Pseudomonas aeruginosa trpB Tryptophan synthase beta chain [P07345]

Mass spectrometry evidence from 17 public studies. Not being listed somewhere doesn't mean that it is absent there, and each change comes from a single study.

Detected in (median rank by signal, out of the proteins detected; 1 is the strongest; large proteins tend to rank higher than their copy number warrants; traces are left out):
intracellular in epithelial cells (Pseudomonas aeruginosa with Homo sapiens)  no. 550 of 4200 (1 study)
cultured cells (Pseudomonas aeruginosa with Pseudomonas phage WCHPA-P1)  no. 660 of 3400 (1 study)
cultured cells  no. 660 of 2800 (14 studies, middle half 590 to 900)
cultured cells (Pseudomonas aeruginosa with Pseudomonas phage phiKZ)  no. 710 of 3000 (2 studies, 650 to 770)
pellicle biofilm  no. 620 of 1800 (1 study)

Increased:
oxaborole-resistant mutant 5 vs wild type, in Pseudomonas aeruginosa cultured in LB medium to early stationary phase: quantified only in Mutant 5 (n=4)
oxaborole-resistant mutant 7 vs wild type, in Pseudomonas aeruginosa cultured in LB medium to early stationary phase: quantified only in Mutant 7 (n=4)
oxaborole-resistant mutant 10 vs wild type, in Pseudomonas aeruginosa cultured in LB medium to early stationary phase: quantified only in Mutant 10 (n=4)
oxaborole-resistant mutant 11 vs wild type, in Pseudomonas aeruginosa cultured in LB medium to early stationary phase: quantified only in Mutant 11 (n=4)
nutrient-replete growth vs 48 h nitrogen starvation, in Pseudomonas aeruginosa UCBPP-PA14 cells in MOPS minimal medium: 3.8x (n=4)